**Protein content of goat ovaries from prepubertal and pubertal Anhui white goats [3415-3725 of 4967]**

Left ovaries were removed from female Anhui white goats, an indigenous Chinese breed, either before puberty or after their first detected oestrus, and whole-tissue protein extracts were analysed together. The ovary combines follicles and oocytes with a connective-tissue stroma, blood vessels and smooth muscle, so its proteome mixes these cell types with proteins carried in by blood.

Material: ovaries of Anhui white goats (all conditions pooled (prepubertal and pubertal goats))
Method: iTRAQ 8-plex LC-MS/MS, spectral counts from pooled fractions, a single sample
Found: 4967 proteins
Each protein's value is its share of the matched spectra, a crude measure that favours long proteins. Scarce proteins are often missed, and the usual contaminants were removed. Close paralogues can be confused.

Mediator of RNA polymerase II transcription subunit 1 (MED1); 60 ppm
Calpain-7 (CAPN7); 60 ppm
Cystatin fetuin-B-type domain-containing protein (A0A8C2P8C7); 60 ppm
Interferon induced protein with tetratricopeptide repeats 1 (IFIT1); 60 ppm
THO complex subunit 1 (THOC1); 60 ppm
F-box/LRR-repeat protein 8 (FBXL8); 60 ppm
Calcium-transporting ATPase (ATP2C1); 60 ppm
60S ribosomal export protein NMD3 (NMD3); 60 ppm
Ral transcription factor IIIC subunit 3 (GTF3C3); 60 ppm
NYN domain and retroviral integrase containing (NYNRIN); 60 ppm
Nuclear pore complex protein Nup85 (NUP85); 60 ppm
Negative elongation factor complex member A (NELFA); 60 ppm
Pericentriolar material 1 (PCM1); 60 ppm
Ring finger protein 113A (RNF113A); 60 ppm
SOS Ras/Rac guanine nucleotide exchange factor 1 (SOS1); 60 ppm
SEC14 domain and spectrin repeat-containing protein 1 (SESTD1); 60 ppm
Plexin-A2 (PLXNA2); 60 ppm
BAG family molecular chaperone regulator 3 (BAG3); 60 ppm
phosphatidylinositol-3,5-bisphosphate 3-phosphatase (MTMR1); 60 ppm
Phosphatidylinositol 4-kinase type 2 (PI4K2A); 60 ppm
F-BAR and double SH3 domains protein 1 (FCHSD1); 60 ppm
WD repeat-containing protein 26 (WDR26); 60 ppm
Elongin-A (ELOA); 60 ppm
EGF-like domain-containing protein (A0A8C2SDI1); 60 ppm
F-box/WD repeat-containing protein 9 (FBXW9); 60 ppm
RB binding protein 4, chromatin remodeling factor (RBBP4); 60 ppm
Integrator complex subunit 10 (INTS10); 60 ppm
Myotubularin phosphatase domain-containing protein (LOC102188668); 60 ppm
Ribosomal protein L7 like 1 (RPL7L1); 60 ppm
Nucleoside diphosphate kinase homolog 7 (NME7); 60 ppm
WD repeat-containing protein 48 (WDR48); 60 ppm
Rho family-interacting cell polarization regulator 1 (RIPOR1); 60 ppm
Sterile alpha motif domain containing 9 (SAMD9); 60 ppm
WD repeat-containing protein 35 (WDR35); 60 ppm
Small ubiquitin-related modifier (SUMO2); 60 ppm
Armadillo repeat-containing protein 8 (ARMC8); 60 ppm
RNA helicase (IFIH1); 60 ppm
Integrator complex subunit 1 (INTS1); 60 ppm
Multiple inositol polyphosphate phosphatase 1 (MINPP1); 60 ppm
Multiple PDZ domain protein (MPDZ); 60 ppm
Tripartite motif-containing protein 3 (TRIM3); 60 ppm
Long-chain-fatty-acid--CoA ligase (ACSL5); 60 ppm
Neurogenic locus notch homolog protein 3 (NOTCH3); 60 ppm
Bifunctional coenzyme A synthase (COASY); 60 ppm
VPS39 subunit of HOPS complex (VPS39); 60 ppm
Rab GTPase-activating protein 1-like (RABGAP1L); 60 ppm
Double PHD fingers 2 (DPF2); 60 ppm
Iduronate 2-sulfatase (IDS); 60 ppm
E3 ubiquitin-protein ligase ARIH1 (ARIH1); 60 ppm
RNA polymerase-associated protein CTR9 homolog (CTR9); 60 ppm
Conserved oligomeric Golgi complex subunit 6 (COG6); 60 ppm
F-BAR domain only protein 2 (FCHO2); 60 ppm
NADH dehydrogenase [ubiquinone] 1 beta subcomplex subunit 3 (NDUFB3); 60 ppm
ATP synthase F1 subunit epsilon (ATP5F1E); 60 ppm
Matrix Gla protein (MGP); 60 ppm
CDP-diacylglycerol--inositol 3-phosphatidyltransferase (CDIPT); 60 ppm
Tuberin (A0A8C2S8Z0); 60 ppm
Cytokine induced apoptosis inhibitor 1 (A0A8C2S959); 60 ppm
Pescadillo homolog (PES1); 60 ppm
Sulfurtransferase (TST); 60 ppm
CW-type domain-containing protein (A0A8C2XY60); 60 ppm
WD repeat-containing protein 58 (THOC6); 60 ppm
Centrosomal protein 131 (A0A8C2Y2C2); 60 ppm
Cytochrome P450 (CYP2D6); 60 ppm
tRNA (guanine(26)-N(2))-dimethyltransferase (TRMT1); 60 ppm
Cingulin like 1 (CGNL1); 60 ppm
Wings apart-like protein homolog (WAPL); 60 ppm
EGF domain-specific O-linked N-acetylglucosamine transferase (EOGT); 60 ppm
protein-tyrosine-phosphatase (PTPN12); 60 ppm
Oxysterol-binding protein (A0A8C2SGV4); 50 ppm
Kinectin 1 (KTN1); 50 ppm
DNA repair protein XRCC4 (XRCC4); 50 ppm
COP9 signalosome complex subunit 8 (COPS8); 50 ppm
Exocyst complex subunit EXOC6/Sec15 C-terminal domain-containing protein (A0A8C2RX82); 50 ppm
LUC7 like (LUC7L); 50 ppm
Calponin-homology (CH) domain-containing protein (A0A8C2RXD6); 50 ppm
Thromboxane-A synthase (TBXAS1); 50 ppm
Cystathionine beta-synthase (A0A8C2S659); 50 ppm
Caspase-3 (CASP7); 50 ppm
RNA-binding protein 42 (RBM42); 50 ppm
Phosphatidate cytidylyltransferase, mitochondrial (A0A8C2XYC0); 50 ppm
Peroxisomal membrane protein PEX14 (PEX14); 50 ppm
Ferritin (FTH1); 50 ppm
Sorting nexin-15 (SNX15); 50 ppm
Srp40 C-terminal domain-containing protein (A0A8C2RFX3); 50 ppm
MAP34-A protein (map34-A); 50 ppm
Major histocompatibility class II DQB1 (Cahi-DQB1); 50 ppm
Importin subunit alpha (KPNA4); 50 ppm
Catenin alpha-2 (A0A452G908); 50 ppm
Jupiter microtubule associated homolog 2 (JPT2); 50 ppm
Ubiquitin conjugating enzyme E2 V1 (UBE2V1); 50 ppm
Phosphatidylinositol 3,4,5-trisphosphate 3-phosphatase and dual-specificity protein phosphatase PTEN (PTEN); 50 ppm
Ubiquitin-conjugating enzyme E2 H (UBE2H); 50 ppm
Chitinase domain-containing protein 1 (CHID1); 50 ppm
Xyloside xylosyltransferase 1 (XXYLT1); 50 ppm
NADH dehydrogenase [ubiquinone] 1 beta subcomplex subunit 5, mitochondrial (NDUFB5); 50 ppm
vitamin-K-epoxide reductase (warfarin-sensitive) (VKORC1L1); 50 ppm
WW domain binding protein 2 (WBP2); 50 ppm
Solute carrier family 35 member A4 (A0A452G462); 50 ppm
Nuclear cap-binding protein subunit 2 (NCBP2); 50 ppm
Dual specificity tyrosine-phosphorylation-regulated kinase 1A (DYRK1A); 50 ppm
Sorting nexin family member 21 (SNX21); 50 ppm
U8 snoRNA-decapping enzyme (NUDT16); 50 ppm
Cytochrome b5 (CYB5B); 50 ppm
Profilin (A0A8C2N9B5); 50 ppm
Inactive C-alpha-formylglycine-generating enzyme 2 (SUMF2); 50 ppm
Polyhomeotic homolog 2 (PHC2); 50 ppm
RNA binding motif single stranded interacting protein 1 (RBMS1); 50 ppm
Charged multivesicular body protein 3 (A0A8C2NVS2); 50 ppm
Nuclear receptor-binding protein (A0A8C2NYW5); 50 ppm
Thioredoxin-related transmembrane protein 2 (A0A8C2PGF8); 50 ppm
Centrosomal protein 192 (A0A8C2PH80); 50 ppm
ICOS ligand (ICOSLG); 50 ppm
ER membrane protein complex subunit 3 (EMC3); 50 ppm
Small ribosomal subunit protein mS23 (A0A8C2R641); 50 ppm
Apolipoprotein C-IV (APOC4); 50 ppm
CCHC-type zinc finger nucleic acid binding protein (CNBP); 50 ppm
Zona pellucida sperm-binding protein 2 (ZP2); 50 ppm
protein-serine/threonine phosphatase (CTDSP1); 50 ppm
Glypican 6 (A0A452FLE7); 50 ppm
Arylsulfatase D (ARSD); 50 ppm
THO complex subunit 3 (THOC3); 50 ppm
Cytochrome P450 family 4 subfamily B member 1 (CYP4B1); 50 ppm
Mitochondrial ribosomal protein L41 (MRPL41); 50 ppm
Protein FRG1 (FRG1); 50 ppm
HIRA interacting protein 3 (HIRIP3); 50 ppm
U2 small nuclear RNA auxiliary factor 1 (U2AF1); 50 ppm
Osteoclast-stimulating factor 1 (OSTF1); 50 ppm
Transmembrane protein 94 (TMEM94); 50 ppm
Cytochrome c oxidase subunit 7A2-like, mitochondrial (COX7A2L); 50 ppm
Sulfiredoxin (SRXN1); 50 ppm
TEA domain transcription factor 1 (TEAD1); 50 ppm
NAD-dependent protein deacetylase (SIRT3); 50 ppm
Uncharacterized protein (A0A452EUE4); 50 ppm
Surfeit locus protein 4 (SURF4); 50 ppm
WAS/WASL interacting protein family member 3 (WIPF3); 50 ppm
Ragulator complex protein LAMTOR5 (LAMTOR5); 50 ppm
Tumor protein p53-inducible protein 11 (TP53I11); 50 ppm
Adenosine 3'-phospho 5'-phosphosulfate transporter 1 (SLC35B2); 50 ppm
LSM12 homolog (LSM12); 50 ppm
Polypeptide N-acetylgalactosaminyltransferase (GALNT1); 50 ppm
Signal peptidase complex subunit 3 (SPCS3); 50 ppm
Mediator of RNA polymerase II transcription subunit 18 (MED18); 50 ppm
ADP-ribosyl cyclase/cyclic ADP-ribose hydrolase (BST1); 50 ppm
Protein Dr1 (DR1); 50 ppm
Lysophosphatidic acid receptor 1 (LPAR1); 50 ppm
Transmembrane 9 superfamily member (TM9SF1); 50 ppm
18 kDa Sin3-associated polypeptide (A0A8C2S3A2); 50 ppm
RNA-binding protein 3 (RBM3); 50 ppm
Polypyrimidine tract-binding protein 3 (PTBP3); 50 ppm
Hyaluronidase (HYAL2); 50 ppm
DNA-directed RNA polymerases I, II, and III subunit RPABC5 (POLR2L); 50 ppm
Lipase maturation factor (A0A452FR12); 50 ppm
CD63 antigen (CD63); 50 ppm
Ig-like domain-containing protein (A0A8C2RJG8); 50 ppm
ER membrane protein complex subunit 10 (EMC10); 50 ppm
Dr1-associated corepressor (DRAP1); 50 ppm
Ig-like domain-containing protein (A0A452E2P1); 50 ppm
Outer dense fiber protein 2 (ODF2); 50 ppm
LRRN4 C-terminal like (LRRN4CL); 50 ppm
ATP synthase F(0) complex subunit g, mitochondrial (LOC108638252); 50 ppm
Thioredoxin related transmembrane protein 4 (TMX4); 50 ppm
PHD and RING finger domain-containing protein 1 (PHRF1); 50 ppm
Synaptophysin like 1 (SYPL1); 50 ppm
T-complex protein 1 subunit delta (LOC102170672); 50 ppm
Pleckstrin homology domain-containing family F member 1 (PLEKHF1); 50 ppm
Pyridoxine-5'-phosphate oxidase (PNPO); 50 ppm
Ras-related GTP-binding protein (RRAGA); 50 ppm
14 kDa phosphohistidine phosphatase (PHPT1); 50 ppm
Gamma-synuclein (SNCG); 50 ppm
NSL1 component of MIS12 kinetochore complex (NSL1); 50 ppm
Ras-related protein Rab-35 (RAB35); 50 ppm
SRCR domain-containing protein (A0A452EJM6); 50 ppm
Tumor protein p53 inducible protein 3 (TP53I3); 50 ppm
Mitochondrial antiviral-signaling protein (MAVS); 50 ppm
Craniofacial development protein 1 (bcnt); 50 ppm
Sidoreflexin (SFXN1); 50 ppm
Translocation protein SEC62 (SEC62); 50 ppm
Claudin (CLDN5); 50 ppm
Heat shock factor-binding protein 1 (HSBP1); 50 ppm
Solute carrier family 2, facilitated glucose transporter member 1 (SLC2A1); 50 ppm
Glutamate--cysteine ligase (A0A8C2SFE3); 50 ppm
cAMP-dependent protein kinase (PRKACB); 50 ppm
Serpin B6 (LOC108633473); 50 ppm
RRM domain-containing protein (LOC102171597); 50 ppm
Ig mu chain C region (A0A452EPC6); 50 ppm
small monomeric GTPase (RAB8B); 50 ppm
Rab GDP dissociation inhibitor (A0A8C2S3B3); 50 ppm
40S ribosomal protein S25 (LOC102190429); 50 ppm
ATP synthase peripheral stalk subunit d, mitochondrial (A0A452E125); 50 ppm
Methylated-DNA--protein-cysteine methyltransferase (A0A8C2PNZ2); 50 ppm
Dynein light chain (DYNLL2); 50 ppm
Translocon-associated protein subunit delta (SSR4); 50 ppm
Frizzled-1 (FZD1); 50 ppm
Dpy-19 like C-mannosyltransferase 1 (DPY19L1); 50 ppm
KRAS proto-onco, GTPase (KRAS); 50 ppm
Ubiquitin-like protein NEDD8 (A0A452DWN7); 50 ppm
TIP41-like protein (LOC108638613); 50 ppm
Myristoylated alanine-rich C-kinase substrate (MARCKS); 50 ppm
Ig-like domain-containing protein (A0A452E8B4); 50 ppm
Ig-like domain-containing protein (A0A452EE69); 50 ppm
Peptidoglycan-recognition protein (PGLYRP1); 50 ppm
Zinc finger protein 207 (ZNF207); 50 ppm
ARF like GTPase 6 interacting protein 6 (ARL6IP6); 50 ppm
C-type lectin domain containing 16A (CLEC16A); 50 ppm
NADH dehydrogenase [ubiquinone] 1 alpha subcomplex subunit 5 (NDUFA5); 50 ppm
Dipeptidase (DPEP2); 50 ppm
N-acetylgalactosamine kinase (GALK2); 50 ppm
Vasorin (VASN); 50 ppm
Leucine-rich repeat flightless-interacting protein 1 (A0A8C2RCA9); 50 ppm
transketolase (TKTL1); 50 ppm
Dachshund family transcription factor 1 (DACH1); 50 ppm
Adaptor related protein complex 3 subunit sigma 1 (AP3S1); 50 ppm
WD repeat-containing protein 7 (WDR7); 50 ppm
Rab9 effector protein with kelch motifs (RABEPK); 50 ppm
Chromosome 1 open reading frame 198 (C1orf198); 50 ppm
Glycosyltransferase 8 domain-containing protein 1 (A0A8C2Y4S4); 50 ppm
Disco interacting C (DIP2C); 50 ppm
Adapter molecule crk (CRK); 50 ppm
Dual specificity protein phosphatase (DUSP3); 50 ppm
RING-type E3 ubiquitin transferase (TRIM47); 50 ppm
DnaJ heat shock protein family (Hsp40) member B4 (DNAJB4); 50 ppm
Tropomodulin 2 (TMOD2); 50 ppm
Amphiphysin (AMPH); 50 ppm
Putative RNA-binding protein 15B (RBM15B); 50 ppm
Transforming acidic coiled-coil containing protein 2 (TACC2); 50 ppm
WD repeat-containing protein 43 (WDR43); 50 ppm
Protein MEMO1 (MEMO1); 50 ppm
D-2-hydroxyglutarate dehydrogenase, mitochondrial (LOC102191395); 50 ppm
FUN14 domain-containing protein 2 (A0A452DV34); 50 ppm
COMM domain-containing protein 5 (COMMD5); 50 ppm
Elongator complex protein 4 (ELP4); 50 ppm
CDC42 effector protein 4 (CDC42EP4); 50 ppm
Nucleolar protein interacting with the FHA domain of MKI67 (NIFK); 50 ppm
Hexosyltransferase (B3GALT6); 50 ppm
Transmembrane protein 65 (TMEM65); 50 ppm
Sushi domain-containing protein (LOC102169690); 50 ppm
Ras-related protein Rap-2a-like (LOC108638534); 50 ppm
Nucleotide exchange factor SIL1 (SIL1); 50 ppm
Zinc finger TRAF-type-containing protein 1 (ZFTRAF1); 50 ppm
Choline transporter-like protein (SLC44A1); 50 ppm
Metaxin-2 (MTX2); 50 ppm
Importin-13 (IPO13); 50 ppm
PEST proteolytic signal-containing nuclear protein (PCNP); 50 ppm
Endoplasmic reticulum-Golgi intermediate compartment protein (ERGIC3); 50 ppm
DDHD domain containing 2 (DDHD2); 50 ppm
ATP-dependent RNA helicase DDX50 (DDX50); 50 ppm
Carboxylic ester hydrolase (CES2); 50 ppm
Breast cancer anti-estrogen resistance protein 1 (BCAR1); 50 ppm
Myotubularin-related protein 9 (MTMR9); 50 ppm
DDB1 and CUL4 associated factor 8 (DCAF8); 50 ppm
Pre-mRNA-splicing factor ATP-dependent RNA helicase PRP16 (DHX38); 50 ppm
ATP-dependent zinc metalloprotease YME1L1 (YME1L1); 50 ppm
Uroporphyrinogen decarboxylase (UROD); 50 ppm
Neuronal cell adhesion molecule (NRCAM); 50 ppm
Katanin p80 WD40 repeat-containing subunit B1 (KATNB1); 50 ppm
Cyclic AMP-dependent transcription factor ATF-7 (ATF7); 50 ppm
non-specific serine/threonine protein kinase (STK38L); 50 ppm
Regulatory factor X1 (RFX1); 50 ppm
Mitotic deacetylase associated SANT domain protein (MIDEAS); 50 ppm
SR-related CTD associated factor 8 (SCAF8); 50 ppm
6-phosphofructo-2-kinase/fructose-2,6-bisphosphatase 2 (PFKFB2); 50 ppm
Pre-mRNA-splicing factor 38B (PRPF38B); 50 ppm
ATP-dependent DNA helicase (RECQL); 50 ppm
Glutathione hydrolase (A0A8C2RCU2); 50 ppm
Ribosomal RNA processing 1B (RRP1B); 50 ppm
Probable arginine--tRNA ligase, mitochondrial (RARS2); 50 ppm
SLIT-ROBO Rho GTPase-activating protein 2 (A0A8C2NQ78); 50 ppm
Mitochondrial outer membrane protein SLC25A46 (A0A8C2P982); 50 ppm
Double-stranded RNA-binding protein Staufen homolog 2 (STAU2); 50 ppm
1-phosphatidylinositol-5-phosphate 4-kinase (PIP4K2B); 50 ppm
Cytoplasmic FMR1 interacting protein 2 (A0A8C2NRV3); 50 ppm
Protein CASP (A0A8C2SA74); 50 ppm
Oviduct-specific glycoprotein (OVN); 50 ppm
Hexosaminidase D (A0A8C2XYB2); 50 ppm
2-amino-3-ketobutyrate coenzyme A ligase, mitochondrial (A0A8C2SFZ4); 50 ppm
Chondroadherin (A0A8C2SFT3); 50 ppm
FGF1 intracellular binding protein (FIBP); 50 ppm
NLR family pyrin domain containing 8 (A0A8C2S673); 50 ppm
RNA 3'-terminal phosphate cyclase-like protein (RCL1); 50 ppm
Heme-binding protein 2 (HEBP2); 50 ppm
ATPase H+ transporting V0 subunit d1 (ATP6V0D1); 50 ppm
Mitochondrial ribosomal protein S30 (A0A8C2R3G8); 50 ppm
Mitochondrial peptide methionine sulfoxide reductase (MSRA); 50 ppm
Histone PARylation factor 1 (HPF1); 50 ppm
E3 ubiquitin-protein ligase RNF114 (RNF114); 50 ppm
Nuclear respiratory factor 1 (NRF1); 50 ppm
Pleckstrin homology domain containing A4 (PLEKHA4); 50 ppm
Methylosome subunit pICln (CLNS1A); 50 ppm
Small ribosomal subunit protein uS9m (MRPS9); 50 ppm
Translocase of outer mitochondrial membrane 5 (TOMM5); 50 ppm
Methylosome protein WDR77 (WDR77); 50 ppm
Cell cycle control protein (TMEM30A); 50 ppm
Nucleoside diphosphate kinase (NME4); 50 ppm
Protein farnesyltransferase subunit beta (FNTB); 50 ppm
BCL2 interacting protein 3 like (BNIP3L); 50 ppm
poly(A)-specific ribonuclease (CNOT7); 50 ppm
ADP-ribose glycohydrolase OARD1 (OARD1); 50 ppm
GDP-Man:Man(3)GlcNAc(2)-PP-Dol alpha-1,2-mannosyltransferase (ALG11); 50 ppm
non-specific serine/threonine protein kinase (KSR1); 50 ppm
F-box only protein 7 (FBXO7); 50 ppm
Soluble scavenger receptor cysteine-rich domain-containing protein SSC5D (SSC5D); 50 ppm
Iron-sulfur cluster assembly factor IBA57, mitochondrial (IBA57); 50 ppm
Pre-mRNA 3'-end-processing factor FIP1 (FIP1L1); 50 ppm
DLG associated protein 4 (DLGAP4); 50 ppm
Pachytene checkpoint protein 2 homolog (TRIP13); 50 ppm
Ras-related protein Rab-28 (RAB28); 50 ppm
Oxysterol-binding protein (OSBPL2); 50 ppm
ADAM metallopeptidase domain 9 (ADAM9); 50 ppm
Farnesyl pyrophosphate synthase (FDPS); 50 ppm
NADP-retinol dehydrogenase (RDH11); 50 ppm